== Liver proteome of wild European flounder (Platichthys flesus) from French estuaries (rows 1–230 of 1383) ==

The European flounder is a flatfish that lives in estuaries and is used as a sentinel for pollution and other environmental stress. Livers were taken from wild fish caught at several French estuarine sites and profiled by label-free spectral counting. Proteins were identified against the protein sequences of a related flatfish, the olive flounder (Paralichthys olivaceus), so names come from that species' annotation.

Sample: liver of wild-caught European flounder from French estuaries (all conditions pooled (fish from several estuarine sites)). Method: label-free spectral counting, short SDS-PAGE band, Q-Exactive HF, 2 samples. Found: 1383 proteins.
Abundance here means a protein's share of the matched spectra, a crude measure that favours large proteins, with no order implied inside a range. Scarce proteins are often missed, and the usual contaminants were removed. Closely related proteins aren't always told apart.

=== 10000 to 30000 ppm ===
XP_019937416.1 (78 kDa glucose-regulated protein); XP_019939784.1 (protein disulfide-isomerase); XP_019954766.1 (betaine--homocysteine S-methyltransferase 1-like); XP_019960197.1 (elongation factor 1-alpha); XP_019960707.1 (ATP synthase subunit beta, mitochondrial); XP_019965179.1 (actin, cytoplasmic 1).

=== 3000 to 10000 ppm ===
XP_019934452.1 (60S ribosomal protein L4); XP_019934531.1 (endoplasmin); XP_019934873.1 (catalase); XP_019934921.1 (protein disulfide-isomerase A3); XP_019935106.1 (histidine ammonia-lyase); XP_019936502.1 (vigilin); XP_019936534.1 (elongation factor 2-like); XP_019936686.1 (4-trimethylaminobutyraldehyde dehydrogenase); XP_019937304.1 (sarcosine dehydrogenase, mitochondrial); XP_019937543.1 (fructose-1,6-bisphosphatase 1-like); XP_019938132.1 (dimethylglycine dehydrogenase, mitochondrial); XP_019938702.1 (glutamate dehydrogenase, mitochondrial); XP_019939720.1 (tubulin beta-1 chain-like); XP_019940417.1 (alcohol dehydrogenase 1-like); XP_019941003.1 (fructose-bisphosphate aldolase B); XP_019941072.1 (heat shock cognate 70 kDa protein); XP_019941213.1 (clathrin heavy chain 1 isoform X1); XP_019941431.1 (ADP/ATP translocase 2); XP_019941612.1 (4-hydroxyphenylpyruvate dioxygenase); XP_019942037.1 (cytosolic 10-formyltetrahydrofolate dehydrogenase-like); XP_019942416.1 (dolichyl-diphosphooligosaccharide--protein glycosyltransferase subunit 1); XP_019942718.1 (urocanate hydratase); XP_019942808.1 (homogentisate 1,2-dioxygenase); XP_019943150.1 (phosphoenolpyruvate carboxykinase); XP_019944495.1 (ribosome-binding protein 1); XP_019944784.1 (keratin, type II cytoskeletal 8-like); XP_019944878.1 (keratin, type I cytoskeletal 18-like).
XP_019944917.1 (alpha-enolase isoform X2); XP_019947796.1 (staphylococcal nuclease domain-containing protein 1); XP_019948387.1 (fatty acid-binding protein 10-A, liver basic-like); XP_019948650.1 (glyceraldehyde-3-phosphate dehydrogenase); XP_019950077.1 (hemoglobin subunit beta-A-like); XP_019950285.1 (60S ribosomal protein L3); XP_019951111.1 (pyruvate carboxylase, mitochondrial isoform X1); XP_019953144.1 (heat shock protein HSP 90-beta); XP_019953264.1 (S-adenosylmethionine synthase-like); XP_019953732.1 (glycogen phosphorylase, liver form); XP_019954112.1 (phosphoglucomutase-1); XP_019954733.1 (ATP synthase subunit alpha, mitochondrial-like); XP_019955724.1 (eukaryotic initiation factor 4A-I); XP_019956557.1 (ras GTPase-activating-like protein IQGAP2 isoform X1); XP_019956568.1 (transitional endoplasmic reticulum ATPase); XP_019957559.1 (polyadenylate-binding protein 1); XP_019959515.1 (serine--pyruvate aminotransferase-like); XP_019959521.1 (alpha-actinin-4-like isoform X1); XP_019960509.1 (phenylalanine-4-hydroxylase); XP_019962924.1 (spectrin alpha chain, non-erythrocytic 1, partial); XP_019963310.1 (fatty acid synthase-like); XP_019963744.1 (coatomer subunit alpha); XP_019963828.1 (aspartate aminotransferase, cytoplasmic-like); XP_019964456.1 (receptor of activated protein C kinase 1); XP_019965299.1 (malate dehydrogenase, cytoplasmic-like); XP_019965427.1 (isocitrate dehydrogenase); XP_019966101.1 (40S ribosomal protein S4, partial).
XP_019966713.1 (myosin-9-like, partial); XP_019966951.1 (calreticulin-like); XP_019967225.1 (adenosylhomocysteinase); XP_019967811.1 (tubulin alpha chain-like).

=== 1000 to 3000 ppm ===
XP_019933921.1 (40S ribosomal protein S13); XP_019934972.1 (peptidyl-prolyl cis-trans isomerase B isoform X1); XP_019935087.1 (creatine kinase U-type, mitochondrial-like); XP_019935161.1 (fumarylacetoacetase); XP_019935331.1 (AP-2 complex subunit alpha-2); XP_019935573.1 (bifunctional glutamate/proline--tRNA ligase isoform X1); XP_019935981.1 (uricase-like); XP_019936224.1 (60S ribosomal protein L5); XP_019936231.1 (peroxiredoxin-6-like); XP_019936485.1 (alpha-aminoadipic semialdehyde dehydrogenase); XP_019936595.1 (hypoxanthine-guanine phosphoribosyltransferase); XP_019936725.1 (stress-70 protein, mitochondrial); XP_019936783.1 (serine--pyruvate aminotransferase); XP_019936848.1 (cystathionine gamma-lyase); XP_019936908.1 (calreticulin-like); XP_019937571.1 (60S ribosomal protein L7a); XP_019937612.1 (sarcoplasmic/endoplasmic reticulum calcium ATPase 2); XP_019937832.1 (elongation factor 1-gamma isoform X1); XP_019937958.1 (tricarboxylate transport protein, mitochondrial).
XP_019938008.1 (alanine--glyoxylate aminotransferase 2, mitochondrial); XP_019938176.1 (60S ribosomal protein L28); XP_019938362.1 (fatty acid synthase-like); XP_019938450.1 (nucleoside diphosphate kinase A2-like); XP_019938632.1 (vinculin isoform X1); XP_019938895.1 (neutral alpha-glucosidase AB isoform X1); XP_019939330.1 (arsenite methyltransferase); XP_019939804.1 (complement C3-like); XP_019939878.1 (ATP-dependent RNA helicase DDX39A); XP_019939956.1 (bifunctional UDP-N-acetylglucosamine 2-epimerase/N-acetylmannosamine kinase isoform X1); XP_019940269.1 (C-1-tetrahydrofolate synthase, cytoplasmic-like); XP_019940510.1 (heterogeneous nuclear ribonucleoprotein Q-like isoform X1); XP_019940804.1 (60S ribosomal protein L13a isoform X1); XP_019941257.1 (spectrin beta chain, non-erythrocytic 1-like isoform X2); XP_019941289.1 (dolichyl-diphosphooligosaccharide--protein glycosyltransferase subunit STT3A); XP_019941296.1 (acetyl-CoA carboxylase 1 isoform X3); XP_019941327.1 (peroxiredoxin-4); XP_019941337.1 (apoptosis-inducing factor 1, mitochondrial isoform X1); XP_019941634.1 (phosphoglycerate kinase 1).
XP_019941733.1 (LOW QUALITY PROTEIN: long-chain-fatty-acid--CoA ligase 6); XP_019941845.1 (annexin A6 isoform X1); XP_019942341.1 (dolichyl-diphosphooligosaccharide--protein glycosyltransferase subunit 2 isoform X1); XP_019942463.1 (protein transport protein Sec61 subunit alpha-like); XP_019942633.1 (succinate--CoA ligase); XP_019942643.1 (60S acidic ribosomal protein P0 isoform X1); XP_019943062.1 (protein disulfide-isomerase A4); XP_019943063.1 (alanine aminotransferase 2-like); XP_019943359.1 (60S ribosomal protein L7); XP_019943956.1 (serine/threonine-protein phosphatase 2A 65 kDa regulatory subunit A beta isoform); XP_019943990.1 (kynurenine 3-monooxygenase); XP_019944193.1 (1,4-alpha-glucan-branching enzyme); XP_019944292.1 (phosphomethylethanolamine N-methyltransferase-like isoform X1); XP_019944523.1 (serine hydroxymethyltransferase, mitochondrial-like); XP_019944620.1 (6-phosphogluconate dehydrogenase, decarboxylating); XP_019944622.1 (filamin-A-like isoform X1); XP_019944714.1 (phosphoglycerate mutase 1-like); XP_019945090.1 (60S ribosomal protein L10a); XP_019945094.1 (dolichyl-diphosphooligosaccharide--protein glycosyltransferase 48 kDa subunit).
XP_019945128.1 (60S ribosomal protein L10); XP_019945431.1 (3-hydroxyanthranilate 3,4-dioxygenase); XP_019945774.1 (aspartate--tRNA ligase, cytoplasmic); XP_019946535.1 (60S ribosomal protein L14); XP_019946835.1 (malate dehydrogenase, mitochondrial); XP_019946986.1 (dihydropyrimidinase); XP_019946988.1 (aldehyde dehydrogenase, mitochondrial); XP_019947017.1 (eukaryotic translation initiation factor 3 subunit E-A); XP_019947039.1 (40S ribosomal protein S12); XP_019947317.1 (aldehyde dehydrogenase family 8 member A1); XP_019947364.1 (voltage-dependent anion-selective channel protein 2); XP_019947909.1 (coatomer subunit gamma-2); XP_019948615.1 (flotillin-1-like); XP_019948668.1 (triosephosphate isomerase); XP_019948686.1 (40S ribosomal protein S9); XP_019948688.1 (60S ribosomal protein L18); XP_019949088.1 (40S ribosomal protein S19); XP_019949185.1 (eukaryotic translation initiation factor 3 subunit A); XP_019949232.1 (eIF-2-alpha kinase activator GCN1).
XP_019949442.1 (adenosine kinase-like isoform X1); XP_019949586.1 (beta-ureidopropionase); XP_019949773.1 (putative all-trans-retinol 13,14-reductase); XP_019949813.1 (ATP-citrate synthase); XP_019950157.1 (40S ribosomal protein S11); XP_019950723.1 (26S proteasome non-ATPase regulatory subunit 2); XP_019951342.1 (T-complex protein 1 subunit eta isoform X1); XP_019951609.1 (prolow-density lipoprotein receptor-related protein 1 isoform X4); XP_019951845.1 (transketolase-like); XP_019951895.1 (proliferation-associated protein 2G4-like); XP_019952378.1 (serine hydroxymethyltransferase, mitochondrial); XP_019952832.1 (fatty aldehyde dehydrogenase-like); XP_019953230.1 (protein disulfide-isomerase A6 isoform X1); XP_019953565.1 (cytoplasmic dynein 1 heavy chain 1); XP_019953604.1 (trifunctional enzyme subunit alpha, mitochondrial); XP_019954015.1 (nucleolin); XP_019954439.1 (aspartate aminotransferase, mitochondrial); XP_019954440.1 (coatomer subunit beta); XP_019954524.1 (60S ribosomal protein L13).
XP_019954725.1 (60S ribosomal protein L6); XP_019954768.1 (betaine--homocysteine S-methyltransferase 1); XP_019954926.1 (7-alpha-hydroxycholest-4-en-3-one 12-alpha-hydroxylase-like); XP_019955110.1 (transaldolase); XP_019955399.1 (mitochondrial 10-formyltetrahydrofolate dehydrogenase); XP_019955539.1 (rab GDP dissociation inhibitor beta-like); XP_019955633.1 (cytoplasmic aconitate hydratase); XP_019955826.1 (succinate--CoA ligase); XP_019955925.1 (60S ribosomal protein L9); XP_019955926.1 (LOW QUALITY PROTEIN: UDP-glucose 6-dehydrogenase); XP_019955989.1 (glyoxylate reductase/hydroxypyruvate reductase-like); XP_019956049.1 (microsomal triglyceride transfer protein large subunit); XP_019956051.1 (40S ribosomal protein S6); XP_019956165.1 (protein disulfide-isomerase A5); XP_019956206.1 (60S ribosomal protein L8); XP_019956563.1 (AP-1 complex subunit beta-1 isoform X1); XP_019956769.1 (40S ribosomal protein S3a); XP_019956919.1 (annexin A10); XP_019957229.1 (glycerate kinase).
XP_019957291.1 (alpha-enolase-like); XP_019957419.1 (40S ribosomal protein S2); XP_019957877.1 (aldehyde oxidase isoform X1); XP_019957935.1 (tubulin beta-4B chain); XP_019958053.1 (40S ribosomal protein S5); XP_019958675.1 (eukaryotic translation initiation factor 3 subunit B); XP_019959446.1 (ATP-dependent RNA helicase DDX3X-like isoform X1); XP_019959492.1 (60S ribosomal protein L26); XP_019959649.1 (sodium/potassium-transporting ATPase subunit alpha-1); XP_019960024.1 (60S ribosomal protein L23); XP_019960205.1 (60S ribosomal protein L11); XP_019960633.1 (60S ribosomal protein L17); XP_019960769.1 (14-3-3 protein beta/alpha-1); XP_019960976.1 (4-hydroxyphenylpyruvate dioxygenase); XP_019961403.1 (60 kDa heat shock protein, mitochondrial); XP_019961412.1 (radixin-like isoform X1); XP_019961599.1 (serine hydroxymethyltransferase, cytosolic isoform X1); XP_019961698.1 (retinol dehydrogenase 3-like); XP_019962024.1 (40S ribosomal protein S18).
XP_019962168.1 (ubiquitin-40S ribosomal protein S27a); XP_019962884.1 (40S ribosomal protein S3-like); XP_019963180.1 (eukaryotic translation initiation factor 3 subunit C isoform X1); XP_019963408.1 (cytochrome P450 2K1-like); XP_019963760.1 (fatty acid-binding protein, brain); XP_019964411.1 (peptidyl-prolyl cis-trans isomerase-like); XP_019964581.1 (probable imidazolonepropionase); XP_019964664.1 (40S ribosomal protein S16); XP_019964808.1 (glycogen debranching enzyme isoform X2); XP_019964927.1 (40S ribosomal protein S8); XP_019965298.1 (UTP--glucose-1-phosphate uridylyltransferase-like); XP_019965557.1 (60S ribosomal protein L18a); XP_019965662.1 (histone H2B 1/2); XP_019965836.1 (60S ribosomal protein L12 isoform X1); XP_019966064.1 (junction plakoglobin-like); XP_019966164.1 (filamin-B-like, partial); XP_019966248.1 (methylmalonate-semialdehyde dehydrogenase [acylating], mitochondrial-like); XP_019966675.1 (dihydropyrimidine dehydrogenase); XP_019966771.1 (60S ribosomal protein L21).
XP_019966793.1 (bile salt export pump-like); XP_019966803.1 (actin, non-muscle 6.2); XP_019967023.1 (40S ribosomal protein S14); XP_019967491.1 (multifunctional protein ADE2 isoform X1); XP_019967511.1 (40S ribosomal protein SA isoform X1); XP_019967544.1 (trifunctional enzyme subunit beta, mitochondrial); XP_019968771.1 (60S ribosomal protein L15); XP_019968933.1 (isocitrate dehydrogenase); XP_019969058.1 (delta-1-pyrroline-5-carboxylate dehydrogenase, mitochondrial, partial); XP_019969068.1 (selenium-binding protein 1); XP_019969082.1 (40S ribosomal protein S3); XP_019969265.1 (T-complex protein 1 subunit gamma, partial); XP_019969284.1 (epidermal retinol dehydrogenase 2 isoform X1); XP_019969491.1 (glyceraldehyde-3-phosphate dehydrogenase).

Hepatic metabolism dominates the list. It includes methionine and one-carbon metabolism (betaine–homocysteine S-methyltransferase, S-adenosylmethionine synthase, adenosylhomocysteinase, dimethylglycine and sarcosine dehydrogenases), histidine breakdown (histidine ammonia-lyase, urocanate hydratase) and gluconeogenesis (phosphoenolpyruvate carboxykinase, pyruvate carboxylase, fructose-1,6-bisphosphatase, aldolase B). Hemoglobin reflects blood retained in the tissue.